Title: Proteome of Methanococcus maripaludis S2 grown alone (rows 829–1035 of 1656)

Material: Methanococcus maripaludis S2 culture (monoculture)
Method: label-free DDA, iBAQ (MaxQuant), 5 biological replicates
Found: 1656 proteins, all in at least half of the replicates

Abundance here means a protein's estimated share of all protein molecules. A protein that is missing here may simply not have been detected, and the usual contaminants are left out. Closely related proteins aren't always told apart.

rank	gene	name	matched species	share (ppm)	seen in
829	yqiX	Solute-binding protein/glutamate receptor:Bacterial extracellular solute-binding protein, family 3	Methanococcus maripaludis	41	5/5
830	MMP1134	Type A flavoprotein	Methanococcus maripaludis	41	5/5
831	MMP0002	UPF0425 pyridoxal phosphate-dependent protein MMP0002	Methanococcus maripaludis	41	5/5
832	MMP0209	HTH cro/C1-type domain-containing protein	Methanococcus maripaludis	41	5/5
833	truD1	Probable tRNA pseudouridine synthase D 1	Methanococcus maripaludis	40	5/5
834	lpxD	UDP-3-O-acylglucosamine N-acyltransferase	Nitratidesulfovibrio vulgaris	40	4/5
835	MMP1598	DUF483 domain-containing protein	Methanococcus maripaludis	40	5/5
836	MMP1688	Conserved hypothetical Archael protein	Methanococcus maripaludis	40	5/5
837	pheA	Prephenate dehydratase	Methanococcus maripaludis	40	5/5
838	DVU_0544	Biotin_lipoyl_2 domain-containing protein	Nitratidesulfovibrio vulgaris	39	5/5
839	MMP1076	Bifunctional protein GlmU	Methanococcus maripaludis	39	5/5
840	MMP0168	Transcriptional regulator PadR-like family	Methanococcus maripaludis	39	5/5
841	ehaT	HTH_11 domain-containing protein	Methanococcus maripaludis	38	5/5
842	MMP0739	Asp/Glu racemase:Aspartate racemase	Methanococcus maripaludis	38	5/5
843	DVU_2516	CBS domain protein	Nitratidesulfovibrio vulgaris	38	5/5
844	MMP1158	MTH865-like family protein	Methanococcus maripaludis	38	5/5
845	DVU_0346	Membrane protein, putative	Nitratidesulfovibrio vulgaris	38	5/5
846	MMP1270	Orotidine 5-phosphate decarboxylase	Methanococcus maripaludis	38	5/5
847	MMP1539	DUF3343 domain-containing protein	Methanococcus maripaludis	38	5/5
848	MMP0814	S_layer_C domain-containing protein	Methanococcus maripaludis	38	5/5
849	MMP1103	TfuA domain-containing protein	Methanococcus maripaludis	37	5/5
850	hat	tRNA uridine(34) acetyltransferase	Methanococcus maripaludis	37	5/5
851	fwdG	Tungsten containing formylmethanofuran dehydrogenase, subunit G	Methanococcus maripaludis	37	5/5
852	MMP0369	Methanogen extracellular protein (TIGR04279 family)	Methanococcus maripaludis	37	5/5
853	MMP0331	HIT domain-containing protein	Methanococcus maripaludis	37	5/5
854	rpmA	Large ribosomal subunit protein bL27	Nitratidesulfovibrio vulgaris	37	5/5
855	MMP0390	Probable inosine/xanthosine triphosphatase	Methanococcus maripaludis	37	5/5
856	MMP0418	Carbohydrate kinase, PfkB	Methanococcus maripaludis	37	5/5
857	MMP1312	Uncharacterized protein	Methanococcus maripaludis	36	5/5
858	MMP0752	HTH_34 domain-containing protein	Methanococcus maripaludis	36	5/5
859	rimO	Ribosomal protein uS12 methylthiotransferase RimO	Nitratidesulfovibrio vulgaris	36	5/5
860	DVU_2744	High-affinity branched-chain amino acid ABC transporter, perisplasmic amino acid binding protein	Nitratidesulfovibrio vulgaris	36	5/5
861	MMP0415	Probable bifunctional tRNA threonylcarbamoyladenosine biosynthesis protein	Methanococcus maripaludis	36	5/5
862	MMP1346	Basic helix-loop-helix dimerization domain bHLH	Methanococcus maripaludis	36	5/5
863	MMP0113	Uncharacterized protein	Methanococcus maripaludis	35	5/5
864	MMP0614	Related to iron-sulfur flavoprotein of Methanosarcina thermophila	Methanococcus maripaludis	35	5/5
865	rplK	Large ribosomal subunit protein uL11	Nitratidesulfovibrio vulgaris	35	5/5
866	MMP0412	tRNA-t(6)A37 methylthiotransferase	Methanococcus maripaludis	35	5/5
867	MMP0979	Conserved archaeal protein	Methanococcus maripaludis	35	5/5
868	MMP0517	Lactamase_B domain-containing protein	Methanococcus maripaludis	35	5/5
869	srp19	Signal recognition particle 19 kDa protein	Methanococcus maripaludis	34	5/5
870	tfe	Transcription factor E	Methanococcus maripaludis	34	5/5
871	MMP0356	Glycosyl transferase, group 1	Methanococcus maripaludis	34	5/5
872	MMP1447	Cro repressor family Helix-turn-helix motif containing protein	Methanococcus maripaludis	34	5/5
873	ehaG	Uncharacterized protein	Methanococcus maripaludis	34	5/5
874	MMP1264	DNA helicase	Methanococcus maripaludis	34	5/5
875	flaH	Flagella accessory protein H	Methanococcus maripaludis	34	5/5
876	MMP0370	Uncharacterized protein	Methanococcus maripaludis	34	5/5
877	MMP0308	Conserved hypothetical archaeal protein	Methanococcus maripaludis	34	5/5
878	MMP0544	MoaA/nifB/pqqE family	Methanococcus maripaludis	33	5/5
879	DVU_0898	YicC family protein	Nitratidesulfovibrio vulgaris	33	5/5
880	MMP0566	Acyl-CoA synthetases (AMP-forming)/AMP-acid ligases II related protein	Methanococcus maripaludis	33	5/5
881	MMP0531	HEPN domain-containing protein	Methanococcus maripaludis	33	5/5
882	ribL	FAD synthase	Methanococcus maripaludis	33	5/5
883	MMP0636	Uncharacterized protein	Methanococcus maripaludis	32	5/5
884	cbiJ	Precorrin-6x reductase CbiJ/CobK	Methanococcus maripaludis	32	5/5
885	MMP1072	Aminotransferase	Methanococcus maripaludis	32	5/5
886	MMP0095	PHP domain protein	Methanococcus maripaludis	32	5/5
887	MMP0628	Probable Molybdenum-pterin binding protein	Methanococcus maripaludis	32	5/5
888	MMP1472	RNA-free ribonuclease P	Methanococcus maripaludis	32	5/5
889	frr	Ribosome-recycling factor	Nitratidesulfovibrio vulgaris	32	4/5
890	DVU_1980	Uncharacterized protein	Nitratidesulfovibrio vulgaris	32	5/5
891	MMP1099	Phosphate-specific transport system accessory protein PhoU	Methanococcus maripaludis	32	5/5
892	MMP1381	Beta-lactamase-like:ATP/GTP-binding site motif A (P-loop)	Methanococcus maripaludis	31	5/5
893	DVU_0130	Phosphoglycolate phosphatase, putative	Nitratidesulfovibrio vulgaris	31	5/5
894	MMP0863	CBS domain	Methanococcus maripaludis	31	5/5
895	MMP0230	HD domain-containing protein	Methanococcus maripaludis	31	5/5
896	MMP0460	HTH arsR-type domain-containing protein	Methanococcus maripaludis	31	5/5
897	MMP0403	Conserved hypothetical Archael protein	Methanococcus maripaludis	31	5/5
898	DVU_1241	Cupin_2 domain-containing protein	Nitratidesulfovibrio vulgaris	30	4/5
899	MMP0007	Geranylgeranylglyceryl phosphate synthase	Methanococcus maripaludis	30	5/5
900	MMP1337	Hydrogenase maturation protease, related	Methanococcus maripaludis	30	5/5
901	cdhA	Acetyl-CoA decarbonylase/synthase complex subunit alpha	Methanococcus maripaludis	30	5/5
902	MMP1720	Conserved hypothetical archaeal protein	Methanococcus maripaludis	30	5/5
903	pstB	Phosphate import ATP-binding protein PstB	Methanococcus maripaludis	30	5/5
904	MMP1243	Conserved hypothetical archaeal protein	Methanococcus maripaludis	30	5/5
905	MMP0676	Intermediate filament protein:ATP/GTP-binding site motif A (P-loop):AAA ATPase	Methanococcus maripaludis	30	5/5
906	MMP0534	Small-conductance mechanosensitive channel	Methanococcus maripaludis	30	5/5
907	MMP0021	Conserved hypothetical archaeal protein	Methanococcus maripaludis	30	5/5
908	MMP0338	UPF0284 protein MMP0338	Methanococcus maripaludis	30	5/5
909	vorA	2-oxoisovalerate oxidoreductase subunit alpha	Methanococcus maripaludis	30	5/5
910	DVU_1448	DUF342 domain-containing protein	Nitratidesulfovibrio vulgaris	30	5/5
911	glgP	Glycogen phosphorylase	Methanococcus maripaludis	29	5/5
912	trpF	N-(5'-phosphoribosyl)anthranilate isomerase	Methanococcus maripaludis	29	5/5
913	MMP0895	TPR repeat	Methanococcus maripaludis	29	5/5
914	ehbK	Polyferredoxin	Methanococcus maripaludis	29	5/5
915	MMP0428	Vanadium nitrogenase-associated related protein N	Methanococcus maripaludis	29	5/5
916	MMP1192	Radical SAM core domain-containing protein	Methanococcus maripaludis	29	5/5
917	MMP1717	Possible methyltransferase related protein	Methanococcus maripaludis	29	5/5
918	DVU_0827	Glycolate oxidase, subunit GlcD, putative	Nitratidesulfovibrio vulgaris	29	5/5
919	DVU_1063	Transcriptional regulatory protein	Nitratidesulfovibrio vulgaris	29	5/5
920	MMP1281	GCN5-related N-acetyltransferase	Methanococcus maripaludis	29	5/5
921	MMP0101	CBS domain-containing protein	Methanococcus maripaludis	29	5/5
922	MMP1713	Conserved hypothetical archaeal protein	Methanococcus maripaludis	28	5/5
923	MMP1350	Radical SAM core domain-containing protein	Methanococcus maripaludis	28	5/5
924	MMP0296	Conserved hypothetical archaeal protein	Methanococcus maripaludis	28	5/5
925	MMP0535	Conserved hypothetical archaeal protein	Methanococcus maripaludis	28	5/5
926	MMP1010	Pseudouridine synthase:Pseudouridine synthase, Rlu. Related protein	Methanococcus maripaludis	28	5/5
927	MMP1516	Conserved hypothetical archaeal protein	Methanococcus maripaludis	28	5/5
928	MMP0313	Uncharacterized protein	Methanococcus maripaludis	27	5/5
929	MMP1348	UPF0292 protein MMP1348	Methanococcus maripaludis	27	5/5
930	eppA	Prepilin peptidase EppA	Methanococcus maripaludis	27	5/5
931	gap-1	Glyceraldehyde-3-phosphate dehydrogenase	Nitratidesulfovibrio vulgaris	27	5/5
932	hemD	Uroporphyrinogen-III synthase	Methanococcus maripaludis	27	5/5
933	feoB	Ferrous iron transporter (GTP-binding)	Methanococcus maripaludis	27	5/5
934	MMP0247	Probable Brix domain-containing ribosomal biogenesis protein	Methanococcus maripaludis	27	5/5
935	DVU_1745	DNA-binding protein	Nitratidesulfovibrio vulgaris	27	4/5
936	MMP0677	DUF2124 domain-containing protein	Methanococcus maripaludis	27	5/5
937	MMP0672	2-dehydropantoate 2-reductase	Methanococcus maripaludis	27	5/5
938	MMP1232	PAPS_reduct domain-containing protein	Methanococcus maripaludis	27	5/5
939	MMP1170	Glycosyl transferase, family 2	Methanococcus maripaludis	27	5/5
940	rpsA	30S ribosomal protein S1	Nitratidesulfovibrio vulgaris	26	5/5
941	DVU_0665	Nitrogen fixation protein NifU	Nitratidesulfovibrio vulgaris	26	5/5
942	htpX	Protease HtpX homolog	Methanococcus maripaludis	26	5/5
943	thiE	Thiamine-phosphate synthase	Methanococcus maripaludis	26	5/5
944	ptB	Phosphotransbutyrylase	Nitratidesulfovibrio vulgaris	26	5/5
945	pfkC	ADP-specific phosphofructokinase	Methanococcus maripaludis	26	5/5
946	MMP1109	DUF373 family protein	Methanococcus maripaludis	26	5/5
947	MMP0647	Protein archease	Methanococcus maripaludis	26	5/5
948	MMP0442	GTP-dependent dephospho-CoA kinase	Methanococcus maripaludis	26	5/5
949	dphB	Diphthine synthase	Methanococcus maripaludis	26	5/5
950	DVU_1070	Branched chain amino acid ABC transporter, ATP-binding protein	Nitratidesulfovibrio vulgaris	26	5/5
951	MMP0693	Aminoacyl-tRNA synthetase, class II	Methanococcus maripaludis	25	5/5
952	ehaQ	4Fe-4S ferredoxin-type domain-containing protein	Methanococcus maripaludis	25	5/5
953	MMP0030	DNA replication protein MCM family putative	Methanococcus maripaludis	25	5/5
954	DVU_2420	Superoxide dismutase	Nitratidesulfovibrio vulgaris	25	5/5
955	cbiA	Cobyrinic acid a,c-diamide synthase:Cobyrinic acid a,c-diamide synthase CbiA	Methanococcus maripaludis	25	5/5
956	DVU_3131	Transcriptional regulator, putative	Nitratidesulfovibrio vulgaris	25	5/5
957	MMP0666	Na+/Pi-cotransporter related protein	Methanococcus maripaludis	25	5/5
958	fni	Isopentenyl-diphosphate delta-isomerase	Methanococcus maripaludis	25	5/5
959	MMP0600	Probable minor pilin MMP0600	Methanococcus maripaludis	24	5/5
960	thrC	Threonine synthase	Nitratidesulfovibrio vulgaris	24	5/5
961	MMP1239	NAD_synthase domain-containing protein	Methanococcus maripaludis	24	5/5
962	MMP0718	Uncharacterized protein	Methanococcus maripaludis	24	5/5
963	DVU_2131	Nucleoside 2-deoxyribosyltransferase	Nitratidesulfovibrio vulgaris	24	5/5
964	MMP1399	Aspartate/glutamate/uridylate kinase	Methanococcus maripaludis	24	5/5
965	MMP0792	Membrane protein	Methanococcus maripaludis	24	5/5
966	MMP0215	ArnR1-like winged helix-turn-helix domain-containing protein	Methanococcus maripaludis	24	5/5
967	MMP1164	Heavy-metal transport ATPase related protein	Methanococcus maripaludis	24	5/5
968	MMP1580	Dihydropteroate synthase, DHPS:Dihydropteroate synthase-related protein synthase-related protein	Methanococcus maripaludis	24	5/5
969	yidC	Membrane protein insertase YidC	Nitratidesulfovibrio vulgaris	24	5/5
970	tmk	Probable thymidylate kinase	Methanococcus maripaludis	24	5/5
971	MMP0305	Oxidoreductase family member subunit beta	Methanococcus maripaludis	23	5/5
972	MMP0488	Low molecular weight phosphotyrosine protein phosphatase	Methanococcus maripaludis	23	5/5
973	mreB-2	Cell shape-determining protein MreB	Nitratidesulfovibrio vulgaris	23	5/5
974	pstK	L-seryl-tRNA(Sec) kinase	Methanococcus maripaludis	23	5/5
975	MMP0678	Putative HTH-type transcriptional regulatory protein MMP0678	Methanococcus maripaludis	23	5/5
976	MMP1293	Glycosyl transferase, group 1	Methanococcus maripaludis	23	5/5
977	ndk	Nucleoside diphosphate kinase	Nitratidesulfovibrio vulgaris	23	3/5
978	DVU_1037	Mercuric reductase, putative	Nitratidesulfovibrio vulgaris	23	4/5
979	DVU_2993	Glycosyl transferase, group 1/2 family protein	Nitratidesulfovibrio vulgaris	23	5/5
980	MMP0954	Uncharacterized protein	Methanococcus maripaludis	23	5/5
981	DVU_0256	ATP-dependent RNA helicase, DEAD/DEAH box family	Nitratidesulfovibrio vulgaris	23	5/5
982	MMP0303	Rubredoxin	Methanococcus maripaludis	23	4/5
983	MMP0869	Cytidine/deoxycytidylate deaminase, zinc-binding region related protein	Methanococcus maripaludis	23	5/5
984	MMP0873	TPR repeat	Methanococcus maripaludis	23	5/5
985	MMP1648	Phytoene dehydrogenase-like protein	Methanococcus maripaludis	22	5/5
986	MMP0477	Uncharacterized protein	Methanococcus maripaludis	22	5/5
987	DVU_2973	Integration host factor, beta subunit	Nitratidesulfovibrio vulgaris	22	4/5
988	MMP0703	Methyltransf_30 domain-containing protein	Methanococcus maripaludis	22	5/5
989	plsX	Phosphate acyltransferase	Nitratidesulfovibrio vulgaris	22	5/5
990	modD	Nicotinate-nucleotide pyrophosphorylase [carboxylating]	Methanococcus maripaludis	22	5/5
991	MMP1067	Uncharacterized iron-sulfur protein MMP1067	Methanococcus maripaludis	22	5/5
992	trpG	Anthranilate synthase component II	Methanococcus maripaludis	22	5/5
993	MMP1590	ExsB family protein	Methanococcus maripaludis	22	5/5
994	pcm	Protein-L-isoaspartate O-methyltransferase	Methanococcus maripaludis	22	5/5
995	MMP0309	Intracellular sulfur reduction related protein	Methanococcus maripaludis	22	5/5
996	MMP1601	Putative RNA methylase	Methanococcus maripaludis	22	5/5
997	MMP0118	Lactamase_B domain-containing protein	Methanococcus maripaludis	22	5/5
998	MMP0017	Radical SAM core domain-containing protein	Methanococcus maripaludis	22	5/5
999	cofC	2-phospho-L-lactate guanylyltransferase	Methanococcus maripaludis	22	5/5
1000	MMP1121	Metal-dependent phophohydrolase related protein	Methanococcus maripaludis	21	5/5
1001	lig	DNA ligase	Methanococcus maripaludis	21	5/5
1002	moaA	Probable GTP 3',8-cyclase	Methanococcus maripaludis	21	5/5
1003	MMP0590	Glycosyl transferase, family 2	Methanococcus maripaludis	21	5/5
1004	MMP0465	Conserved hypothetical archaeal protein	Methanococcus maripaludis	21	5/5
1005	MMP0581	Lactamase_B domain-containing protein	Methanococcus maripaludis	21	5/5
1006	MMP0374	PINc domain-containing protein	Methanococcus maripaludis	21	5/5
1007	MMP1475	Uncharacterized protein	Methanococcus maripaludis	21	5/5
1008	MMP0425	LUD_dom domain-containing protein	Methanococcus maripaludis	21	4/5
1009	MMP0665	UPF0305 protein MMP0665	Methanococcus maripaludis	21	5/5
1010	uppS	Tritrans,polycis-undecaprenyl-diphosphate synthase (geranylgeranyl-diphosphate specific)	Methanococcus maripaludis	20	5/5
1011	MMP1719	Uncharacterized protein	Methanococcus maripaludis	20	5/5
1012	spcS	O-phosphoseryl-tRNA(Sec) selenium transferase	Methanococcus maripaludis	20	5/5
1013	MMP0948	Uncharacterized protein	Methanococcus maripaludis	20	5/5
1014	DVU_1762	Inner membrane protein YccF	Nitratidesulfovibrio vulgaris	20	5/5
1015	DVU_0562	ISD1, transposase OrfA	Nitratidesulfovibrio vulgaris	20	5/5
1016	MMP1495	Radical SAM core domain-containing protein	Methanococcus maripaludis	20	5/5
1017	MMP0982	CbiA domain-containing protein	Methanococcus maripaludis	20	5/5
1018	mvk	Mevalonate kinase	Methanococcus maripaludis	20	5/5
1019	MMP0799	Transcriptional regulator, TetR Family Member	Methanococcus maripaludis	20	5/5
1020	MMP0546	Protein MMP0546	Methanococcus maripaludis	20	5/5
1021	MMP0659	Peptidase U32	Methanococcus maripaludis	20	5/5
1022	MMP0905	PK_C domain-containing protein	Methanococcus maripaludis	20	5/5
1023	MMP1268	Uncharacterized protein	Methanococcus maripaludis	20	5/5
1024	MMP0402	Conserved hypothetical Archael protein	Methanococcus maripaludis	19	5/5
1025	DVU_0175	Molybdopterin molybdenumtransferase	Nitratidesulfovibrio vulgaris	19	5/5
1026	DVU_0148	Lipoprotein, putative	Nitratidesulfovibrio vulgaris	19	5/5
1027	MMP0213	Triphosphoribosyl-dephospho-CoA synthetase related protein	Methanococcus maripaludis	19	5/5
1028	MMP0241	Conserved hypothetical archaeal protein	Methanococcus maripaludis	19	5/5
1029	dnaB	DNA polymerase	Methanococcus maripaludis	19	5/5
1030	MMP0359	Glycosyl transferase, family 2	Methanococcus maripaludis	19	5/5
1031	MMP1086	Radical SAM core domain-containing protein	Methanococcus maripaludis	19	5/5
1032	cbiH	Precorrin-3B C17-methyltransferase	Methanococcus maripaludis	19	5/5
1033	DVU_0642	Hydrolase, alpha/beta fold family	Nitratidesulfovibrio vulgaris	19	4/5
1034	DVUA0038	Capsular polysaccharide transport protein	Nitratidesulfovibrio vulgaris	19	5/5
1035	cysS	Cysteine--tRNA ligase	Methanococcus maripaludis	19	5/5